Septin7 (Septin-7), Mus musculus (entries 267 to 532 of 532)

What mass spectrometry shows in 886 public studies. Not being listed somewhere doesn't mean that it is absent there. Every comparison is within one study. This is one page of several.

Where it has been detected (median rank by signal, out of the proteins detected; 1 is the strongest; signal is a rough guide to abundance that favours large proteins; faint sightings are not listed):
pancreatic islets	rank 1100 of 5900 (5 studies, 620 to 1400)
lens fiber cells	rank 690 of 2400 (1 study)
cornea	rank 450 of 1000 (2 studies, 350 to 560)
colon epithelial cells	rank 990 of 4700 (5 studies, 380 to 1600)
tendon	rank 880 of 3600 (1 study)
hepatocellular carcinoma tumor	rank 480 of 1100 (1 study)
heart	rank 940 of 4100 (29 studies, middle half 810 to 1100)
RAW264.7 cells (Mus musculus with Streptococcus suis)	rank 790 of 2800 (1 study)
pancreatic cancer cells	rank 1300 of 7100 (1 study)
periodontal ligament	rank 340 of 500 (1 study)
embryo	rank 1100 of 5400 (2 studies, 750 to 1500)
bone marrow stromal cells	rank 430 of 800 (1 study)
colonic mucus	rank 600 of 1500 (1 study)
calvaria	rank 1100 of 4600 (1 study)
ileum	rank 630 of 1600 (3 studies, 450 to 820)
prostate	rank 890 of 3100 (2 studies, 880 to 900)
kidney (Mus musculus with Mouse kidney parvovirus)	rank 740 of 2100 (1 study)
right ventricle	rank 1100 of 4800 (2 studies, 1000 to 1200)
abscess interface (Mus musculus with Staphylococcus aureus)	rank 770 of 2200 (1 study)
ileum (Mus musculus with Schistosoma mansoni)	rank 540 of 1100 (1 study)
left ventricle	rank 1100 of 4700 (4 studies, 940 to 1300)
Hepa 1-6 cells	rank 1500 of 7800 (1 study)
intestinal organoids	rank 1100 of 4600 (3 studies, 730 to 1500)
EpH4 cells	rank 720 of 1800 (1 study)
kidney abscess (Mus musculus with Staphylococcus aureus)	rank 780 of 2100 (1 study)
liver	rank 1200 of 4800 (83 studies, middle half 970 to 1500)
colon epithelium (Mus musculus with Citrobacter rodentium)	rank 1400 of 6300 (1 study)
Hoxb8-derived neutrophils	rank 1100 of 3900 (1 study)
muscle-tendon junction	rank 1000 of 3400 (1 study)
cecal submucosal edema	rank 800 of 2100 (1 study)
8-cell embryo	rank 1200 of 3900 (2 studies, 1000 to 1300)
cornea (Mus musculus with Homo sapiens)	rank 540 of 830 (1 study)
heart endothelial cells	rank 540 of 820 (1 study)
synovial fluid	rank 830 of 2000 (1 study)
gastrocnemius muscle	rank 1000 of 3100 (6 studies, 780 to 1500)
skeletal muscle	rank 1100 of 3500 (14 studies, middle half 930 to 1400)
skeletal muscle endothelial cells	rank 540 of 810 (1 study)
Paneth cells	rank 1300 of 4600 (1 study)
lung endothelial cells	rank 580 of 900 (1 study)
morula	rank 1300 of 4300 (2 studies, 1100 to 1400)
colon crypt stem cells	rank 770 of 1600 (1 study)
soleus muscle	rank 1200 of 3500 (6 studies, 950 to 1400)
Paneth cells (Mus musculus with Salmonella enterica)	rank 1300 of 4600 (1 study)
rectus femoris muscle	rank 1000 of 2700 (1 study)
late 2-cell embryo	rank 1500 of 5200 (2 studies, 880 to 2000)
colon enterocytes	rank 790 of 1500 (1 study)
fetal liver HSPCs	rank 1200 of 3800 (1 study)
MII oocytes	rank 1500 of 5200 (3 studies, 940 to 2500)
4-cell embryo	rank 930 of 2000 (3 studies, 910 to 1300)
colon absorptive progenitor cells	rank 850 of 1600 (1 study)
tibialis anterior muscle	rank 940 of 2000 (3 studies, 750 to 1100)
round spermatids	rank 1700 of 6100 (2 studies, 1300 to 2000)
oocytes and preimplantation embryos	rank 1100 of 2600 (1 study)
oocytes	rank 1100 of 2800 (6 studies, 430 to 2300)
full-grown oocytes	rank 1200 of 3200 (2 studies, 890 to 1600)
colon secretory progenitor cells	rank 740 of 1100 (1 study)
heart infarct border zone	rank 1200 of 2900 (1 study)
1-cell embryo	rank 880 of 1500 (1 study)
late 1-cell embryo	rank 1700 of 5200 (2 studies, 880 to 2400)
metaphase II oocytes	rank 930 of 1600 (1 study)
kidney cortex	rank 960 of 1700 (2 studies, 860 to 1100)
flexor digitorum brevis muscle	rank 950 of 1700 (1 study)
mini-oocytes	rank 1900 of 6000 (1 study)
kidney tubules	rank 1900 of 6100 (2 studies, 1700 to 2100)
hepatocytes	rank 1800 of 5300 (4 studies, 760 to 2700)
spermatocytes	rank 2100 of 7000 (1 study)
triceps brachii muscle	rank 1100 of 2000 (1 study)
reticulocytes	rank 1100 of 2000 (1 study)
quadriceps muscle	rank 1400 of 3100 (3 studies, 900 to 1500)
renal proximal tubule cells	rank 1200 of 2000 (1 study)
small intestine epithelium	rank 1700 of 4200 (2 studies, 1300 to 2000)
primary hepatocytes	rank 1800 of 4900 (2 studies, 1400 to 2200)
2-cell embryo	rank 1100 of 1800 (2 studies, 900 to 1400)
sperm	rank 1700 of 4200 (3 studies, 710 to 1700)
skeletal muscle fibers	rank 1200 of 1800 (1 study)
cecal contents (microbial community with Mus musculus)	rank 1300 of 1800 (1 study)
intestinal crypts	rank 1900 of 3800 (2 studies, 1800 to 2000)

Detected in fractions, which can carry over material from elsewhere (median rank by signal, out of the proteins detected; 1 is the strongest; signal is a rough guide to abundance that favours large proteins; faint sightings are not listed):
brain, synaptoneurosomes	rank 40 of 4300 (1 study)
brain and spinal cord, myelin	rank 47 of 4400 (1 study)
brain, synaptosomes	rank 48 of 1800 (1 study)
brain, synaptic vesicles	rank 64 of 3100 (1 study)
embryonic fibroblasts, chromatin gradient fraction 4	rank 50 of 1900 (1 study)
embryonic fibroblasts, chromatin gradient fraction 5	rank 30 of 570 (1 study)
cerebral cortex, synaptic fraction	rank 55 of 1700 (1 study)
cerebral cortex, synaptosomes	rank 120 of 6400 (2 studies, 120 to 130)
brain microvessels, microvascular fragments	rank 170 of 9100 (1 study)
synaptosomes	rank 87 of 2300 (2 studies)
forebrain, integral membranes	rank 81 of 1900 (1 study)
cerebral cortex, synaptic membranes	rank 66 of 1100 (1 study)
spinal cord, insoluble fraction	rank 120 of 3800 (1 study)
striatum, synaptosomes	rank 180 of 7800 (1 study)
brain, membranes	rank 130 of 3700 (4 studies, 95 to 290)
cerebral cortex, synaptoneurosomes	rank 160 of 5500 (2 studies, 150 to 170)
inferior colliculus, synaptosome-enriched P2 fraction	rank 150 of 4700 (1 study)
striatum, synaptic membranes	rank 130 of 2700 (2 studies, 120 to 130)
TKE2 cells, extracellular vesicles	rank 85 of 1200 (1 study)
hippocampus, FACS-sorted mossy fiber synaptosomes	rank 120 of 2400 (1 study)
hippocampus, synaptosomes	rank 140 of 3100 (5 studies, 87 to 150)
C2C12 cells, cytoplasm	rank 220 of 6900 (1 study)
striatum synaptosomes, synaptosomes	rank 130 of 2500 (1 study)
brain, myelin	rank 67 of 640 (5 studies, 44 to 120)
striatum, crude synaptosomes	rank 78 of 830 (1 study)
striatum, extracellular vesicles	rank 81 of 790 (1 study)
cerebral cortex, cytosol	rank 260 of 8200 (1 study)
lung, insoluble fraction	rank 140 of 2000 (1 study)
SCLC cells, extracellular vesicles	rank 150 of 2300 (1 study)
mouse embryonic fibroblasts, extracellular vesicles	rank 64 of 380 (1 study)
brain, mitochondria	rank 160 of 2400 (3 studies, 120 to 300)
lung, nuclear extract	rank 290 of 7400 (1 study)
prefrontal cortex, synaptic membranes	rank 200 of 3100 (1 study)
lung, soluble fraction	rank 160 of 1900 (1 study)
cerebellum, synaptic membranes	rank 210 of 3000 (1 study)
frontal cortex, synaptosomes	rank 210 of 3000 (1 study)
astrocytes, culture medium	rank 230 of 3400 (1 study)
hippocampus, cytosol	rank 370 of 7800 (1 study)
cortical cultures, culture medium	rank 230 of 2500 (1 study)
hippocampus, synaptic membranes	rank 250 of 2900 (1 study)
embryonic stem cells, nuclear extract	rank 270 of 3200 (2 studies, 190 to 350)
E0771 LM2 cells, plasma membrane	rank 280 of 3300 (1 study)
dermal microvascular endothelial cells, extracellular vesicles	rank 300 of 3300 (1 study)
brain, amyloid plaques	rank 130 of 610 (1 study)
cortical neurons, membranes	rank 230 of 1900 (1 study)
embryonic fibroblasts, chromatin gradient fraction 3	rank 170 of 990 (1 study)
sciatic nerve, myelin	rank 170 of 1000 (1 study)
hippocampus, soluble fraction	rank 210 of 1500 (1 study)
brain endothelial cells, extracellular vesicles	rank 390 of 4900 (1 study)
brain endothelial cells, culture medium	rank 250 of 2000 (1 study)
MH-S cells, extracellular vesicles	rank 390 of 4300 (1 study)
liver, post-nuclear supernatant	rank 380 of 3800 (1 study)
T-cell blasts, T-cell immunological synaptosomes	rank 350 of 3300 (1 study)
gonadal white adipocytes, culture medium	rank 510 of 6900 (1 study)
striatum, synaptic mitochondria	rank 210 of 1000 (1 study)
bone marrow, cytoplasm	rank 560 of 7300 (1 study)
B16-F10 cells, protein aggregates	rank 240 of 1400 (1 study)
brown adipocytes, mitochondria	rank 380 of 3200 (1 study)
cortical cultures, culture medium (Mus musculus with Human alphaherpesvirus 1)	rank 340 of 2600 (1 study)
MC38 cells, culture medium	rank 280 of 1800 (1 study)
brain, extracellular vesicles	rank 240 of 1300 (5 studies, 120 to 510)
9091 pancreatic cancer cells, culture medium	rank 370 of 2700 (1 study)
3T3-J2 fibroblasts, culture medium	rank 230 of 1100 (1 study)
GT1-7 cells, mitochondria	rank 420 of 3400 (1 study)
cytotoxic T cells, extracellular vesicles	rank 280 of 1500 (1 study)
GT1-7 cells, light organelle pellet	rank 440 of 3500 (1 study)
embryonic stem cells, nucleus	rank 490 of 4200 (3 studies, 480 to 780)
pancreatic cancer cells, culture medium	rank 410 of 2800 (1 study)
tail tendon, soluble fraction	rank 400 of 2600 (1 study)
tail tendon, high salt/SDS extract	rank 270 of 1100 (1 study)
heart, decellularized extracellular matrix	rank 420 of 2600 (1 study)
embryonic fibroblasts, culture medium	rank 390 of 2300 (2 studies, 140 to 650)
cytotoxic T cells, culture medium	rank 270 of 1000 (1 study)
small intestinal epithelial cells, cytosol	rank 600 of 4900 (1 study)
bone marrow neutrophils, neutrophil extracellular traps (Mus musculus with SFTS virus)	rank 580 of 4200 (1 study)
induced regulatory T cells, cell surface	rank 440 of 2400 (1 study)
lung, extracellular vesicles	rank 480 of 2600 (1 study)
liver, extracellular matrix	rank 500 of 2800 (1 study)
small intestinal epithelial cells, membranes	rank 760 of 6400 (1 study)
heart left ventricle, soluble fraction	rank 620 of 3800 (1 study)
bone marrow neutrophils, neutrophil extracellular traps	rank 690 of 4600 (1 study)
mesothelial cells, membranes	rank 780 of 6000 (1 study)
pluripotent stem cells, chromatin	rank 770 of 5600 (1 study)
bone marrow, membranes	rank 960 of 8500 (1 study)
retina, membranes	rank 670 of 4200 (1 study)
embryonic stem cells, cytosol	rank 600 of 3300 (1 study)
embryonic fibroblasts, chromatin gradient fraction 2	rank 470 of 1900 (1 study)
MC3T3-E1 cells, matrix vesicles	rank 450 of 1600 (1 study)
lung, integral membranes	rank 520 of 2200 (1 study)
stem cells, chromatin	rank 740 of 4300 (1 study)
blood plasma, extracellular vesicles	rank 440 of 1500 (1 study)
brown adipose tissue, mitochondria	rank 750 of 4300 (1 study)
cancer-associated fibroblasts, culture medium	rank 680 of 3400 (1 study)
iKras PDAC cells, OOPS organic phase	rank 610 of 2600 (1 study)
iKras PDAC cells, RNA-bound proteins (OOPS interface)	rank 620 of 2600 (1 study)
8661 pancreatic cancer cells, culture medium	rank 630 of 2600 (1 study)
liver, membranes	rank 720 of 3500 (1 study)
heart, mitochondria	rank 560 of 2000 (1 study)
embryonic fibroblasts, membranes	rank 770 of 3700 (1 study)
primary myoblasts, cytoplasm	rank 810 of 3800 (1 study)
early differentiated embryonic stem cells, chromatin	rank 850 of 4200 (1 study)
T-cell blasts, exosomes	rank 760 of 3100 (1 study)
hepatic stellate cells, cytosol	rank 780 of 3100 (1 study)
epiblast stem cells, chromatin	rank 900 of 4000 (1 study)
liver, nuclear extract	rank 1200 of 6500 (1 study)
kidney, nuclear extract	rank 1300 of 7200 (1 study)
brain, nucleus	rank 890 of 3100 (1 study)
mesothelial cells, cytosol	rank 1100 of 4200 (1 study)
heart, membranes	rank 1200 of 4900 (1 study)
C2C12 cells, nucleus	rank 1400 of 5800 (1 study)
gastrocnemius muscle, soluble fraction	rank 1200 of 4300 (1 study)
liver, cytoplasm	rank 1800 of 6600 (1 study)

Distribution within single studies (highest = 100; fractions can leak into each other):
mesangial cells 100, glomerular endothelial cells 74, podocytes 48
cerebellum 100, telencephalon 83, spleen 58, skeletal muscle 50, down to liver 33
thymus 100, lung 89, spleen 67, kidney 7
brain 100, kidney 20, liver 19
brain 100, lung 41, spleen 34, stomach 26, down to skeletal muscle 11
dorsal spinal cord 100, sciatic nerve 64, dorsal root ganglion 42, paw skin 20
fractions of 4T1 cells: 2800 g pellet 100, large extracellular vesicles 92, blebbisomes 41, small extracellular vesicles 32, down to motile vesicles 21

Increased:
B cells purified from lymph nodes of adult C57BL/6 mice | anti-IgM (40 h) vs naive | 1.9× (n=3)
B cells purified from lymph nodes of adult C57BL/6 mice | anti-IgM + anti-CD40 (40 h) vs naive | 1.5× (n=3)
brain of C57BL/6J mice | 4 weeks vs 1 week of age | 2.5× (n=9)
left ventricular cardiac tissue of six-month-old mice | desmin knock-out vs wild type | 1.7× (n=5)
kidney of adult mice | unilateral ureteral obstruction vs sham operation | 4.4× (n=5)
liver of male C57BL/6 mice | CCl4 vs olive oil control | 1.3× (n=3)
liver of adult C57BL/6 mice | NRF1 knockout vs control | 3.2× (n=12)
oocytes isolated from mouse ovaries | postnatal day 5 vs day 2 | 1.9× (n=6)
oocytes isolated from mouse ovaries | postnatal day 15 vs day 10 | 2.2× (n=6)
right ventricle of mice | Pkp2 conditional knockout vs control | 1.4× (n=5)
superior mesenteric artery of 14-week-old mice | smooth muscle-specific LRP1 knockout vs wild type | 1.5× (n=4)
testis of 11-month-old male mice | human aromatase overexpression (AROM+) vs wild type | 1.7× (n=3)

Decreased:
conditioned medium of lethally irradiated mouse 3T3-J2 fibroblast feeder cells | low-quality vs standard-quality feeder layer, medium at 6 h | 1.7× (n=3)
conditioned medium of lethally irradiated mouse 3T3-J2 fibroblast feeder cells | low-quality vs standard-quality feeder layer, medium at 16 h | 1.5× (n=3)
splenic CD23+ B cells from mice, purified and stimulated in vitro | TLR9 ligand added vs none, in wild-type B cells stimulated with anti-IgM and anti-CD40 | 1.4× (n=4)
splenic CD23+ B cells from mice, purified and stimulated in vitro | TLR9 ligand added vs none, in Rock1 knockout B cells stimulated with anti-IgM and anti-CD40 | 1.3× (n=4)
membrane fraction of bone marrow cells from INR leukemic mice co-cultured with bone marrow endothelial cells | Compound 27 Elovl1 inhibitor (7 days) vs vehicle | 1.7× (n=3)
conditioned serum-free medium of differentiated C2C12 myotubes | insulin (10 nM, 6 h) vs untreated | 1.6× (n=5)
mouse embryonic fibroblasts and early iPSC colonies during reprogramming with Yamanaka factors | CYLD-deficient vs wild-type, day 4 of reprogramming | 1.7× (n=3)
conditioned Opti-MEM medium (secretome) of doxycycline-induced Cas9 mouse embryonic fibroblasts | Dmxl1 and Dmxl2 double knockout vs control sgRNA | 2.2× (n=5)
intestinal epithelial cells isolated from the colon of mice | wild-type Citrobacter rodentium infection vs uninfected | 1.5× (n=2)
kidney of C57BL/6J mice | 4 weeks vs 1 week of age | 1.6× (n=10)
mitochondria isolated from liver of adult C3H/HeJ mice | DEN-induced tumor vs saline-treated liver | 1.5× (n=8)
liver of male C57BL/6 mice | NPLC0393 vs no NPLC0393, both with CCl4 | 1.4× (n=3)
cytoplasmic fraction of livers from 3-month-old C57BL/6 mice | hepatocyte-specific Atg7 knockout vs control | 1.5×
synaptic membrane fraction from striatum of mice | glutamatergic neuron-specific Fbxo7 knockout vs wild type | 1.8× (n=3)

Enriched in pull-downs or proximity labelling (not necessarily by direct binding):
immunoprecipitates from the cytoplasmic fraction of mouse B16 melanoma cells | anti-EZH2 pull-down vs IgG control | quantified only in EZH2 IP (n=3)
pull-downs with anti-gephyrin or control binders from cortex and hippocampus lysates of adult C57BL/6J mice vs pull-downs with control IgG from cortex and hippocampus lysates of adult C57BL/6J mice | anti-gephyrin antibody 3B11 pull-down vs control IgG pull-down | quantified only in 3B11 antibody (n=3, technical repeats)
immunoprecipitates from brain hemispheres of newborn (P0) mice | anti-MYT1L pull-down vs IgG control, in wild-type mice | 81× (n=3)
immunoprecipitates from brain hemispheres of newborn (P0) mice | anti-MYT1L pull-down vs IgG control, in heterozygous Myt1l mutant mice | 130× (n=3)
immunoprecipitates from brain hemispheres of newborn (P0) mice | anti-MYT1L pull-down vs IgG control, in homozygous Myt1l mutant mice | 93× (n=3)
co-immunoprecipitates from cultured mouse hippocampal neurons (DIV 20) | alpha-adducin pull-down vs control IgG | quantified only in adducin bait (n=2)
anti-FLAG pull-downs from Eif4a2-knockout mouse embryonic stem cells | FLAG-Eif4a2 isoform 1 pull-down vs empty FLAG vector | 5.1× (n=3)
EU-RNA click-chemistry pull-downs from mouse embryonic stem cells | EU-labelled vs no-EU control, 0 h of NANOG degradation | quantified only in EU 0 h (n=3)
EU-RNA click-chemistry pull-downs from mouse embryonic stem cells | EU-labelled vs no-EU control, 2 h of NANOG degradation | quantified only in EU 2 h (n=3)
streptavidin pull-downs from mouse HT-22 hippocampal cells | BACE1-BirA (24 h biotin) vs sham-transfected control (48 h biotin) | quantified only in BACE1-BirA 24 h (n=3)
streptavidin pull-downs from mouse HT-22 hippocampal cells | BACE1-BirA (48 h biotin) vs sham-transfected control (48 h biotin) | quantified only in BACE1-BirA 48 h (n=3)
anti-GR chromatin pull-downs from liver of mice on a low-fat diet vs anti-IgG chromatin pull-downs from liver of mice on a low-fat diet | GR ChIP vs IgG ChIP, low-fat diet | 2.6× (n=3)
anti-GR chromatin pull-downs from liver of mice on a high-fat diet vs anti-IgG chromatin pull-downs from liver of mice on a high-fat diet | GR ChIP vs IgG ChIP, high-fat diet | 2.5× (n=3)
streptavidin pull-downs from mouse N2a cells stably expressing myc-APEX2-CCNF | APEX2-CCNF biotinylation with biotin-phenol vs without biotin-phenol | quantified only in with biotin-phenol (n=3)
streptavidin pull-downs from striatum of adult mice with APEX2 expressed in dopaminergic neurons | APEX2 labeling vs APEX2-negative control | 12× (n=4)

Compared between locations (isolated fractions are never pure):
extracellular vesicles from mouse 4T1 breast cancer cells | MoVes vs large EVs | 5.1× lower (n=3)
Mus musculus brain | MDVs vs parental mitochondria, PINK1 wild-type | 4.2× lower (n=3)
Mus musculus brain | pericentric heterochromatin vs whole nuclei, brain | 21× lower (n=3)
Mus musculus | isolated brain endothelial cells vs full brain tissue | 1.9× lower (n=4)
Mus musculus | dorsal spinal cord vs dorsal root ganglia | 2.4× higher (n=6)
Mus musculus | kidney vs brain | 5× lower (n=2)
Mus musculus | liver vs brain | 5.4× lower (n=2)
Mus musculus | lung vs kidney | 8.8× higher (n=3)
Mus musculus membranes | lung vs liver | 7.4× higher (n=3)
Mus musculus nuclear extract | lung vs liver, ZT7 | 3.5× higher (n=3)
Mus musculus nuclear extract | lung vs liver, ZT10 | 4.4× higher (n=3)
Mus musculus | sorted mast cells vs total peritoneal exudate cells | 2.1× higher (n=6)
Mus musculus | podocytes vs endothelial cells | 1.5× lower (n=5)
Mus musculus | outer nuclear layer vs photoreceptor segments, in control mice | 3.5× higher (n=6)
Mus musculus | epithelial cell-enriched fraction vs whole jejunum tissue | 1.8× lower (n=9)
soleus muscle of mice, dissected into parts | tendon vs central muscle | 2.1× higher (n=4)

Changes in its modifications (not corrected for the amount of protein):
S333 phosphorylation (O55131): mouse Ba/F3 cells expressing FLT3-ITD with the insertion in the juxtamembrane domain | quizartinib (24 h) vs untreated | 2× lower (n=4)
S333 phosphorylation (O55131): mouse NMuMG mammary epithelial cells stably expressing the indicated construct | full-length Fgfr2 overexpression vs GFP | 1.7× higher (n=4)
S333 phosphorylation (O55131): mouse NMuMG mammary epithelial cells stably expressing the indicated construct | Fgfr2 lacking exon 18 overexpression vs GFP | 2.6× higher (n=4)
S333 phosphorylation (O55131): mouse NMuMG mammary epithelial cells stably expressing the indicated construct | Fgfr2 lacking exon 18 vs full-length Fgfr2 | 1.5× higher (n=4)
S422 phosphorylation (O55131): mouse Ba/F3 pro-B cells expressing JAK2 | JAK2 V617F vs wild-type JAK2, both untreated | 1.8× lower (n=4)
S422 phosphorylation (O55131): mouse Ba/F3 pro-B cells expressing JAK2 | ruxolitinib and EPO vs EPO alone, wild-type JAK2 | 2.1× lower (n=4)
S423 phosphorylation (Q16181): Erk1-knockout, Erk2-null mouse embryonic stem cells expressing analogue-sensitive Erk2 Q103A and inducible cRAF-ErT2 | 4OHT induction of cRAF-ErT2 (2 h) vs non-induced, both with DMSO | 1.6× higher (n=3)
T425 phosphorylation (O55131): mouse 3T3-L1 adipocytes differentiated in culture | insulin (100 nM, 10 min) vs no insulin, in MPQ-treated cells | 1.5× lower (n=4)
T425 phosphorylation (O55131): mouse Ba/F3 pro-B cells expressing JAK2 | JAK2 V617F vs wild-type JAK2, both untreated | quantified only in WT untreated (n=4)
T425 phosphorylation (O55131): mouse NIH3T3 cell clones stably expressing human Erk1 | BVD-523 vs no inhibitor, Erk1 R84S, day 3 | 10× lower (n=3)
T426 phosphorylation (Q16181): Erk1-knockout, Erk2-null mouse embryonic stem cells expressing analogue-sensitive Erk2 Q103A and inducible cRAF-ErT2 | 4OHT induction of cRAF-ErT2 (2 h) vs non-induced, both with DMSO | 1.4× higher (n=3)
Y29 phosphotyrosine (O55131): mouse NMuMG mammary epithelial cells stably expressing the indicated construct | Fgfr2 lacking exon 18 vs full-length Fgfr2 | 2.1× higher (n=3)
Y318 phosphotyrosine (O55131): mouse NMuMG mammary epithelial cells stably expressing the indicated construct | Fgfr2 lacking exon 18 vs full-length Fgfr2 | 2.7× higher (n=3)